## Protein content of untreated human HAP1 cells lacking TAP2 (rows 1–525 of 8400)

HAP1 is a near-haploid human leukaemia-derived cell line. TAP2 pairs with TAP1 to form the transporter that moves cytosolic peptides into the endoplasmic reticulum for HLA class I loading. These TAP2 knockout cells were grown without cytokine and analysed as whole-cell lysates.

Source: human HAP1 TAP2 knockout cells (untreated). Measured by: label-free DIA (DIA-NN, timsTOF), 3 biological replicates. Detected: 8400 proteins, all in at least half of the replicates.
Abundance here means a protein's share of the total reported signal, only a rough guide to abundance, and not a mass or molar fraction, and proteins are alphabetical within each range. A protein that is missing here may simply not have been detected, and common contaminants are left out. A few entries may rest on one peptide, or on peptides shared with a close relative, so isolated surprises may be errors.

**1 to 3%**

  ACTG1
  H2AC18
  H2AC21
  H2BC4

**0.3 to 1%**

  EEF1A2
  H1-4
  H3-7
  H4C1
  HSP90AB1
  HSPA8
  HSPD1
  MIF
  PGK1
  PKM
  RPS27A
  SLC25A6
  TRAP1
  TUBA1C
  TUBB
  TUBB4B

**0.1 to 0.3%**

  ACOT7
  ACTBL2
  AHCY
  ALDOA
  ARHGDIA
  ATP5F1B
  BSG
  CALR
  CCT4
  CCT5
  CCT6A
  CCT7
  DDX5
  DHX9
  EEF1A1/EEF1A1P5
  EEF1G
  EEF2
  EIF4A1
  ENO1
  FKBP4
  FLNA
  GAPDH
  GDI2
  GSTP1
  HNRNPA1
  HNRNPA2B1
  HNRNPA3
  HNRNPC
  HNRNPD
  HNRNPH1
  HNRNPK
  HNRNPL
  HNRNPM
  HNRNPU
  HSP90AA1
  HSP90B1
  HSPA1A/HSPA1B
  HSPA5
  HSPE1
  ILF2
  ILF3
  LDHA
  LDHB
  LMNB1
  MDH2
  MSN
  MYH9
  NCL
  NME2
  NONO
  NPM1
  PABPC1
  PCBP1
  PCNA
  PDIA3
  PEBP1
  PFN1
  PHB2
  PPIA
  PPIB
  PRDX1
  PTBP1
  PTMA
  RACK1
  RAN
  RBBP7
  RBMX
  RPL10
  RPL12
  RPL13
  RPL14
  RPL23A
  RPL24
  RPL27A
  RPL30
  RPL4
  RPL7
  RPL7A
  RPLP0
  RPS11
  RPS14
  RPS15A
  RPS16
  RPS18
  RPS2
  RPS27
  RPS3
  RPS4X
  RPS6
  RPS7
  RPS9
  RPSA
  SNRNP70
  STRBP
  TCP1
  TKT
  TPI1
  TUBA4A
  TUBB4A
  UCHL1
  XRCC6
  YWHAE

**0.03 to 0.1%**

  ACIN1
  ACLY
  ACP1
  ACTN4
  ACTR3
  ADRM1
  AHNAK
  AHSA1
  AIFM1
  AK2
  AKR1B1
  ALDH18A1
  ANP32A
  ANP32B
  ANXA2
  ANXA5
  ANXA6
  APRT
  ARCN1
  ARF1
  ASNS
  ATAD3B
  ATIC
  ATP2A2
  ATP5F1A
  ATP5F1C
  ATP5F1D
  ATP5MG
  BANF1
  BCLAF1
  BTF3
  BUB3
  C1QBP
  CACYBP
  CAD
  CALM1/CALM2/CALM3
  CANX
  CAPRIN1
  CAPZA1
  CAPZB
  CCT2
  CCT3
  CCT8
  CDC37
  CFL1
  CKAP4
  CKB
  CLIC1
  CLTC
  CMPK1
  CNN3
  CS
  CSE1L
  CUTA
  DARS1
  DAZAP1
  DBN1
  DDB1
  DDOST
  DDT
  DDX1
  DDX17
  DDX21
  DDX39B
  DDX3X
  DDX6
  DEK
  DHX15
  DIAPH1
  DKC1
  DPYSL2
  DUT
  DYNC1H1
  EEF1B2
  EEF1D
  EFTUD2
  EIF1AX
  EIF2S2
  EIF2S3
  EIF3A
  EIF3B
  EIF3C
  EIF3D
  EIF3E
  EIF3H
  EIF3I
  EIF4A3
  EIF4B
  EIF4E
  EIF4G1
  EIF4H
  EIF5A
  ELAVL1
  EMD
  EPRS1
  ERP29
  ESD
  ETF1
  ETFA
  EWSR1
  FABP5
  FARSB
  FASN
  FAU
  FDPS
  FH
  FKBP3
  FSCN1
  FUBP1
  FUS
  G3BP1
  G6PD
  GANAB
  GART
  GFM1
  GLO1
  GMPS
  GNAI2
  GOT2
  GPI
  GSTO1
  GTF2I
  H1-2
  H2AZ1/H2AZ2
  H2BC20P/H2BC19P
  HADH
  HDAC2
  HDLBP
  HMGB1
  HMGB2
  HMGCS1
  HNRNPA0
  HNRNPAB
  HNRNPDL
  HNRNPF
  HNRNPH3
  HNRNPR
  HNRNPUL2
  HPRT1
  HSP90AB2P
  HSPA4
  HSPA9
  HSPB1
  HSPH1
  IARS1
  IDH1
  IDH2
  IDH3A
  IMPDH2
  IPO5
  IPO7
  KARS1
  KHDRBS1
  KHSRP
  KPNA2
  KPNB1
  LAMP2
  LAP3
  LARS1
  LBR
  LMAN1
  LMNA
  LRPPRC
  LSM3
  LSM8
  LYN
  LYPLA1
  MACROH2A1
  MAGOHB
  MAP1LC3B2/MAP1LC3B
  MAP4
  MARS1
  MAT2A
  MATR3
  MCM2
  MCM3
  MCM4
  MCM5
  MCM6
  MCM7
  MDH1
  MSI2
  MTA2
  MTDH
  MTHFD1
  MTHFD2
  MYBBP1A
  MYL12B/MYL12A
  NACA
  NAP1L1
  NARS1
  NASP
  NAT10
  NPEPPS
  NQO1
  NSDHL
  NSUN2
  NUDC
  OLA1
  P4HB
  PA2G4
  PAFAH1B2
  PAFAH1B3
  PAICS
  PARK7
  PARP1
  PCBP2
  PDHA1
  PDIA4
  PDIA6
  PFAS
  PFDN2
  PFKP
  PGAM1
  PGD
  PGRMC1
  PHB1
  PHGDH
  PLEC
  POLD1
  PPA1
  PPA2
  PPIF
  PPIH
  PPP1CB
  PPP2CA
  PPP2R1A
  PRDX2
  PRDX3
  PRDX6
  PRKCSH
  PRKDC
  PRMT5
  PRPF8
  PRPS1
  PSAT1
  PSMA1
  PSMA2
  PSMA4
  PSMA5
  PSMA6
  PSMA7
  PSMB6
  PSMC2
  PSMC3
  PSMC5
  PSMD1
  PTBP2
  PTGES3
  PUF60
  PYGL
  QARS1
  RAB11B
  RAB15
  RAB5C
  RAB7A
  RAC1
  RBBP4
  RBM14
  RBM3
  RBM39
  RCC1
  RCC2
  RHOA
  ROCK2
  RPL10A
  RPL11
  RPL13A
  RPL15
  RPL17
  RPL18
  RPL18A
  RPL19
  RPL21
  RPL22
  RPL23
  RPL26L1
  RPL27
  RPL28
  RPL3
  RPL31
  RPL32
  RPL34
  RPL35
  RPL35A
  RPL36
  RPL36AL
  RPL37A
  RPL38
  RPL39/RPL39P5
  RPL5
  RPL6
  RPL8
  RPL9
  RPLP2
  RPN1
  RPS10
  RPS12
  RPS13
  RPS15
  RPS17
  RPS19
  RPS20
  RPS21
  RPS23
  RPS25
  RPS28
  RPS29
  RPS3A
  RPS5
  RPS8
  RRM1
  RTCB
  RUVBL1
  RUVBL2
  SAP18
  SARS1
  SDHA
  SDHB
  SERBP1
  SET
  SF1
  SF3B2
  SF3B3
  SFPQ
  SHMT2
  SLC1A5
  SLC25A3
  SLC25A5
  SLC3A2
  SMARCA5
  SND1
  SNRNP200
  SNRPB
  SNRPD1
  SNRPD2
  SNRPD3
  SOD1
  SRM
  SRRM2
  SRSF1
  SRSF11
  SRSF2
  SRSF3
  SRSF6
  SRSF7
  SSBP1
  SSRP1
  ST13
  STIP1
  STMN1
  STOML2
  STRAP
  SYNCRIP
  TAGLN2
  TALDO1
  TARS1
  THRAP3
  TIAL1
  TMEM33
  TMPO
  TMX1
  TNPO1
  TOMM40
  TOP1
  TOP2A
  TPM4
  TPT1
  TRIM28
  TRMT112
  TUBB2B
  TUFM
  TXN
  TXNDC17
  TXNDC5
  TXNL1
  TYMS
  U2AF1
  U2AF2
  U2SURP
  UBA1
  UBE2D3
  UBE2L3
  UBE2N
  UBE2V2
  USP5
  VARS1
  VCP
  VDAC1
  VDAC2
  VDAC3
  VIM
  VMA21
  VPS4B
  XPO1
  XRCC5
  XRN2
  YARS1
  YBX1
  YWHAB
  YWHAQ
  YWHAZ
  ZNF324

The top of the list is made up of histones, cytoskeletal proteins, chaperones, glycolytic enzymes and RNA-binding hnRNPs, with PCNA and nucleolin reflecting active proliferation.